Protein content of brain endothelial cells isolated from adult mouse brain (rows 1–214 of 4297)

Endothelial cells lining brain microvessels were enriched from whole brains of 6-month-old control mice. The brains were enzymatically dissociated, myelin and red blood cells were removed, and the cells were captured with magnetic beads against the endothelial surface marker CD31. These mice carry floxed Foxf2 alleles but no Cre recombinase, so Foxf2 is intact and they serve as controls for an endothelial Foxf2 knockout.

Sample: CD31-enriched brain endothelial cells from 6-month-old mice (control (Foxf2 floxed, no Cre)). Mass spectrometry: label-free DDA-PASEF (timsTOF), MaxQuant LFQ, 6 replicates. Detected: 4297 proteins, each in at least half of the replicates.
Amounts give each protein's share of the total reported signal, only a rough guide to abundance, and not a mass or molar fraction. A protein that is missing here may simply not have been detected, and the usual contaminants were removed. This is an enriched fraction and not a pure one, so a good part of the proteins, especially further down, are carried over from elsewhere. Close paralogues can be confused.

1. H1-4 [P43274]; 0.72%, known location: nucleus and chromosome
2. Atp5f1b [P56480]; 0.7%, known location: mitochondrion
3. Gapdh [P16858]; 0.62%, known location: cytoplasm and cytosol
4. Actb [P60710]; 0.57%, known location: cytoplasm and cytoskeleton
5. H4c1 [P62806]; 0.56%, known location: nucleus and chromosome
6. Mdh2 [P08249]; 0.53%, known location: mitochondrion
7. Ppia [P17742]; 0.52%, known location: cytoplasm and secreted
8. Atp5f1a [Q03265]; 0.48%, known location: mitochondrion and cell membrane
9. Cavin1 [O54724]; 0.44%, known location: membrane and caveola
10. Slc2a1 [P17809]; 0.42%, known location: cell membrane and photoreceptor inner segment
11. Glud1 [P26443]; 0.4%, known location: mitochondrion and endoplasmic reticulum
12. Atp5mg [Q9CPQ8]; 0.38%, known location: mitochondrion
13. Hspa8 [P63017]; 0.37%, known location: cytoplasm and melanosome
14. Cfl1 [P18760]; 0.36%, known location: nucleus and cytoplasm
15. Eno1 [P17182]; 0.36%, known location: cytoplasm and cell membrane
16. Slc25a4 [P48962]; 0.36%, known location: mitochondrion and membrane
17. Aldh2 [P47738]; 0.35%, known location: mitochondrion
18. Crip2 [Q9DCT8]; 0.35%
19. Aco2 [Q99KI0]; 0.35%, known location: mitochondrion
20. Eef1a1 [P10126]; 0.35%, known location: cytoplasm and nucleus
21. Actg1 [P63260]; 0.33%, known location: cytoplasm and cytoskeleton
22. Vim [P20152]; 0.33%, known location: cytoplasm and cytoskeleton
23. Mdh1 [P14152]; 0.32%, known location: cytoplasm and cytosol
24. Ckb [Q04447]; 0.32%, known location: cytoplasm and cytosol
25. Arhgdia [Q99PT1]; 0.32%, known location: cytoplasm
26. Slc25a5 [P51881]; 0.31%, known location: mitochondrion and membrane
27. Slc25a3 [Q8VEM8]; 0.3%, known location: mitochondrion
28. Atp5po [Q9DB20]; 0.29%, known location: mitochondrion
29. Pkm [P52480]; 0.28%, known location: cytoplasm and nucleus
30. Hspa5 [P20029]; 0.28%, known location: endoplasmic reticulum and melanosome
31. Vdac1 [Q60932]; 0.28%, known location: mitochondrion and cell membrane
32. Mtco2 [P00405]; 0.28%, known location: mitochondrion
33. Ctsd [P18242]; 0.27%, known location: lysosome and melanosome
34. Atp1b1 [P14094]; 0.27%, known location: cell membrane and apical cell membrane
35. Atp5pd [Q9DCX2]; 0.27%, known location: mitochondrion
36. Pdia3 [P27773]; 0.26%, known location: endoplasmic reticulum and melanosome
37. Acaa2 [Q8BWT1]; 0.26%, known location: mitochondrion
38. Cs [Q9CZU6]; 0.26%, known location: mitochondrion
39. Aldoa [P05064]; 0.26%, known location: cytoplasm and myofibril
40. Hmgb1 [P63158]; 0.25%, known location: nucleus and cytoplasm
41. Crip1 [P63254]; 0.25%
42. Cox6b1 [P56391]; 0.24%, known location: mitochondrion
43. Ywhaz [P63101]; 0.24%, known location: cytoplasm and melanosome
44. Cox5a [P12787]; 0.24%, known location: mitochondrion
45. Cnpy2 [Q9QXT0]; 0.24%, known location: endoplasmic reticulum
46. Rps27a/Ubc/Ubb/… [P62983]; 0.23%, known location: cytoplasm and nucleus
47. Maoa [Q64133]; 0.23%, known location: mitochondrion
48. Atp1a1 [Q8VDN2]; 0.23%, known location: cell membrane and basolateral cell membrane
49. Calr [P14211]; 0.22%, known location: endoplasmic reticulum and cytoplasm
50. Hnrnpa2b1 [O88569]; 0.22%, known location: nucleus and nucleoplasm
51. Ptma [P26350]; 0.21%, known location: nucleus
52. Cox6a1 [P43024]; 0.21%, known location: mitochondrion
53. Cox4i1 [P19783]; 0.21%, known location: mitochondrion
54. H1-2 [P15864]; 0.21%, known location: nucleus and chromosome
55. Hspd1 [P63038]; 0.21%, known location: mitochondrion
56. Esyt2 [Q3TZZ7]; 0.21%, known location: cell membrane and endoplasmic reticulum
57. H1-0 [P10922]; 0.2%, known location: nucleus and chromosome
58. Hsp90b1 [P08113]; 0.2%, known location: endoplasmic reticulum and sarcoplasmic reticulum lumen
59. Plcg2 [Q8CIH5]; 0.2%, known location: membrane raft
60. Uqcrh [P99028]; 0.2%, known location: mitochondrion
61. Tpi1 [P17751]; 0.2%, known location: cytoplasm
62. Myl6 [Q60605]; 0.2%
63. Sod1 [P08228]; 0.2%, known location: cytoplasm and nucleus
64. Ca2 [P00920]; 0.2%, known location: cytoplasm and cell membrane
65. Ndufa4 [Q62425]; 0.2%, known location: mitochondrion
66. Lgals1 [P16045]; 0.19%, known location: secreted and extracellular space
67. Pgk1 [P09411]; 0.19%, known location: cytoplasm and cytosol
68. Prdx5 [P99029]; 0.19%, known location: mitochondrion and cytoplasm
69. Tkt [P40142]; 0.19%
70. Vdac2 [Q60930]; 0.19%, known location: mitochondrion and membrane
71. Cox6c [Q9CPQ1]; 0.19%, known location: mitochondrion
72. Hsp90ab1 [P11499]; 0.18%, known location: cytoplasm and melanosome
73. Uqcrc2 [Q9DB77]; 0.18%, known location: mitochondrion
74. Canx [P35564]; 0.18%, known location: endoplasmic reticulum and mitochondrion
75. Abat [P61922]; 0.18%, known location: mitochondrion
76. Pebp1 [P70296]; 0.17%, known location: cytoplasm
77. Aldh6a1 [Q9EQ20]; 0.17%, known location: mitochondrion
78. Atp5me [Q06185]; 0.17%, known location: mitochondrion
79. Atp5mf [P56135]; 0.17%, known location: mitochondrion
80. Atp5f1d [Q9D3D9]; 0.17%, known location: mitochondrion
81. Acat1 [Q8QZT1]; 0.17%, known location: mitochondrion
82. Etfb [Q9DCW4]; 0.17%, known location: mitochondrion
83. Got2 [P05202]; 0.17%, known location: mitochondrion and cell membrane
84. Gnb1 [P62874]; 0.17%
85. Hadha [Q8BMS1]; 0.17%, known location: mitochondrion
86. Ephx1 [Q9D379]; 0.17%, known location: microsome membrane and endoplasmic reticulum
87. Ubr3 [Q5U430]; 0.16%, found in 4 of 6, known location: membrane
88. Itgb1 [P09055]; 0.16%, known location: cell membrane and cell projection
89. Dld [O08749]; 0.16%, known location: mitochondrion and nucleus
90. Etfa [Q99LC5]; 0.16%, known location: mitochondrion
91. Uqcrc1 [Q9CZ13]; 0.16%, known location: mitochondrion
92. Tubb5 [P99024]; 0.16%, known location: cytoplasm and cytoskeleton
93. Ldhb [P16125]; 0.16%, known location: cytoplasm and mitochondrion
94. Prdx1 [P35700]; 0.16%, known location: cytoplasm
95. H2bc4/H2bc9/H2bc7/… [Q6ZWY9]; 0.16%, known location: nucleus and chromosome
96. Lamb2 [Q61292]; 0.16%, known location: secreted and extracellular space
97. Pdhb [Q9D051]; 0.16%, known location: mitochondrion
98. Hnrnpk [P61979]; 0.16%, known location: cytoplasm and nucleus
99. Hadh [Q61425]; 0.15%, known location: mitochondrion and nucleus
100. Acadl [P51174]; 0.15%, known location: mitochondrion
101. Rtn3 [Q9ES97]; 0.15%, known location: endoplasmic reticulum and Golgi
102. Ldha [P06151]; 0.15%, known location: cytoplasm
103. Gpd2 [Q64521]; 0.15%, known location: mitochondrion
104. Atp1b2 [P14231]; 0.15%, known location: cell membrane
105. Sypl1 [O09117]; 0.15%, known location: cytoplasmic vesicle membrane and melanosome
106. Cav1 [P49817]; 0.15%, known location: Golgi and cell membrane
107. Cox5b [P19536]; 0.14%, known location: mitochondrion
108. Anxa5 [P48036]; 0.14%
109. Slc16a1 [P53986]; 0.14%, known location: cell membrane and basolateral cell membrane
110. Dbi [P31786]; 0.14%, known location: endoplasmic reticulum and Golgi
111. Idh2 [P54071]; 0.14%, known location: mitochondrion
112. Gnai2 [P08752]; 0.14%, known location: cytoplasm and cytoskeleton
113. Actn4 [P57780]; 0.14%, known location: nucleus and cytoplasm
114. Pcp4l1 [Q6W8Q3]; 0.14%
115. Ahnak [E9Q616]; 0.14%
116. Hspe1 [Q64433]; 0.14%, known location: mitochondrion
117. Vcp [Q01853]; 0.14%, known location: cytoplasm and cytosol
118. Cux1 [P53564]; 0.14%, known location: nucleus
119. Ywhae [P62259]; 0.14%, known location: nucleus and cytoplasm
120. Dpysl2 [O08553]; 0.14%, known location: cytoplasm and cytosol
121. Suclg1 [Q9WUM5]; 0.14%, known location: mitochondrion
122. Ywhaq [P68254]; 0.14%, known location: cytoplasm
123. Pgam1 [Q9DBJ1]; 0.13%
124. Prdx6 [O08709]; 0.13%, known location: cytoplasm and lysosome
125. Tbc1d9b [Q5SVR0]; 0.13%, known location: membrane
126. Acad8 [Q9D7B6]; 0.13%, known location: mitochondrion
127. Gstp1/Gstp2 [P19157]; 0.13%, known location: cytoplasm and mitochondrion
128. Cltc [Q68FD5]; 0.13%, known location: cytoplasmic vesicle membrane and membrane
129. Atp5pf [P97450]; 0.13%, known location: mitochondrion
130. Gpi [P06745]; 0.13%, known location: cytoplasm and secreted
131. Tagln2 [Q9WVA4]; 0.13%
132. Hsd17b10 [O08756]; 0.13%, known location: mitochondrion
133. Oxct1 [Q9D0K2]; 0.13%, known location: mitochondrion
134. Dek [Q7TNV0]; 0.13%, known location: nucleus
135. Hadhb [Q99JY0]; 0.13%, known location: mitochondrion and endoplasmic reticulum
136. Tmsb4x [P20065]; 0.12%, known location: cytoplasm and cytoskeleton
137. Prdx2 [Q61171]; 0.12%, known location: cytoplasm
138. Prdx4 [O08807]; 0.12%, known location: cytoplasm and endoplasmic reticulum
139. Ttr [P07309]; 0.12%, known location: secreted
140. Atp1a2 [Q6PIE5]; 0.12%, known location: membrane and cell membrane
141. P4hb [P09103]; 0.12%, known location: endoplasmic reticulum and melanosome
142. Dlst [Q9D2G2]; 0.12%, known location: mitochondrion and nucleus
143. Cds2 [Q99L43]; 0.12%, known location: endoplasmic reticulum
144. Abcb1a [P21447]; 0.12%, known location: cell membrane and apical cell membrane
145. Slc3a2 [P10852]; 0.12%, known location: apical cell membrane and cell membrane
146. Ndufb10 [Q9DCS9]; 0.12%, known location: mitochondrion
147. Uqcrb [Q9D855]; 0.12%, known location: mitochondrion
148. Pdxk [Q8K183]; 0.12%, known location: cytoplasm and cytosol
149. Cnp [P16330]; 0.12%, known location: membrane and melanosome
150. Sfpq [Q8VIJ6]; 0.12%, known location: nucleus and cytoplasm
151. Idh3a [Q9D6R2]; 0.11%, known location: mitochondrion
152. Cyb5r3 [Q9DCN2]; 0.11%, known location: endoplasmic reticulum and mitochondrion
153. Hsp90aa1 [P07901]; 0.11%, known location: nucleus and cytoplasm
154. Ywhab [Q9CQV8]; 0.11%, known location: cytoplasm and melanosome
155. Gatd3 [Q9D172]; 0.11%, known location: mitochondrion
156. Sod2 [P09671]; 0.11%, known location: mitochondrion
157. Atp5pb [Q9CQQ7]; 0.11%, known location: mitochondrion
158. Sfxn5 [Q925N0]; 0.11%, known location: mitochondrion
159. Vcl [Q64727]; 0.11%, known location: cell membrane and cell junction
160. Cyb5b [Q9CQX2]; 0.11%, known location: mitochondrion
161. Rac1 [P63001]; 0.11%, known location: cell membrane and melanosome
162. Cdc42 [P60766]; 0.11%, known location: cell membrane and midbody
163. Mif [P34884]; 0.11%, known location: secreted and cytoplasm
164. Slc7a5 [Q9Z127]; 0.11%, known location: apical cell membrane and cell membrane
165. Echs1 [Q8BH95]; 0.11%, known location: mitochondrion
166. Asah1 [Q9WV54]; 0.11%, known location: lysosome and secreted
167. Fh [P97807]; 0.11%, known location: mitochondrion and cytoplasm
168. Idh3g [P70404]; 0.11%, known location: mitochondrion
169. Sh3bp1 [P55194]; 0.11%, known location: cell projection and cell junction
170. Cyc1 [Q9D0M3]; 0.1%, known location: mitochondrion
171. Hnrnpd [Q60668]; 0.1%, known location: nucleus and cytoplasm
172. Farsb [Q9WUA2]; 0.1%, known location: cytoplasm
173. Vamp3 [P63024]; 0.1%, known location: early endosome membrane and recycling endosome membrane
174. Vat1 [Q62465]; 0.1%, known location: cytoplasm and mitochondrion
175. Hnrnpu [Q8VEK3]; 0.1%, known location: nucleus and chromosome
176. Myh9 [Q8VDD5]; 0.1%, known location: cytoplasm and cytoskeleton
177. Dstn [Q9R0P5]; 0.1%
178. Selenbp1/Selenbp2 [P17563]; 0.1%, known location: nucleus and cytoplasm
179. Pdia4 [P08003]; 0.1%, known location: endoplasmic reticulum and melanosome
180. Msn [P26041]; 0.1%, known location: cell membrane and cytoplasm
181. Cox7a2 [P48771]; 0.1%, known location: mitochondrion
182. Pgrmc1 [O55022]; 0.1%, known location: microsome membrane and endoplasmic reticulum
183. Washc4 [Q3UMB9]; 0.1%, known location: early endosome
184. Tgm2 [P21981]; 0.1%, known location: cytoplasm and cytosol
185. Ndufb9 [Q9CQJ8]; 0.1%, known location: mitochondrion
186. Clic4 [Q9QYB1]; 0.1%, known location: cytoplasm and cytoskeleton
187. Vdac3 [Q60931]; 0.1%, known location: mitochondrion and membrane
188. Clic6 [Q8BHB9]; 0.1%, known location: cytoplasm and cell membrane
189. Ndufb4 [Q9CQC7]; 0.1%, known location: mitochondrion
190. Uqcr10 [Q8R1I1]; 0.1%, known location: mitochondrion
191. Hp1bp3 [Q3TEA8]; 0.099%, known location: nucleus and chromosome
192. Maob [Q8BW75]; 0.099%, known location: mitochondrion
193. Atox1 [O08997]; 0.099%
194. Sdha [Q8K2B3]; 0.098%, known location: mitochondrion
195. Hnrnpa3 [Q8BG05]; 0.098%, known location: nucleus
196. Tpp1 [O89023]; 0.098%, known location: lysosome and melanosome
197. Hk1 [P17710]; 0.098%, known location: mitochondrion and cytoplasm
198. Ezr [P26040]; 0.097%, known location: apical cell membrane and cell projection
199. Tmpo [Q61033]; 0.097%, known location: nucleus and chromosome
200. Slc12a2 [P55012]; 0.097%, known location: basolateral cell membrane
201. Flnb [Q80X90]; 0.097%, known location: cytoplasm and cell cortex
202. Atp5mk [Q78IK2]; 0.096%, known location: mitochondrion
203. Hspb1 [P14602]; 0.096%, known location: cytoplasm and nucleus
204. Immt [Q8CAQ8]; 0.094%, known location: mitochondrion
205. Pdha1 [P35486]; 0.094%, known location: mitochondrion
206. Atp5f1c [Q91VR2]; 0.094%, known location: mitochondrion
207. Actn1 [Q7TPR4]; 0.094%, known location: cytoplasm and cytoskeleton
208. Gnb2 [P62880]; 0.094%, known location: cytoplasm and perinuclear region
209. Tln1 [P26039]; 0.093%, known location: cell projection and ruffle membrane
210. Ndufv2 [Q9D6J6]; 0.093%, known location: mitochondrion
211. Pfn1 [P62962]; 0.093%, known location: cytoplasm and cytoskeleton
212. Rcn2 [Q8BP92]; 0.093%, known location: endoplasmic reticulum
213. Septin2 [P42208]; 0.093%, known location: cytoplasm and cytoskeleton
214. Sptbn1 [Q62261]; 0.092%, known location: cytoplasm and cytoskeleton

High-ranking proteins include the blood–brain barrier glucose transporter GLUT1 (Slc2a1) and the caveolar protein Cavin1, which fit brain capillary endothelium, and the endothelial adhesion molecule Esam is also detected. Mitochondrial ATP synthase subunits and other respiratory and TCA-cycle enzymes are prominent. The preparation is evidently less pure than its name suggests: hemoglobin chains are among the most abundant proteins, and the myelin proteins Mbp and Plp1 rank about as high as GLUT1 and well above Esam, so blood and myelin carry over substantially and proteins from other brain cells may too.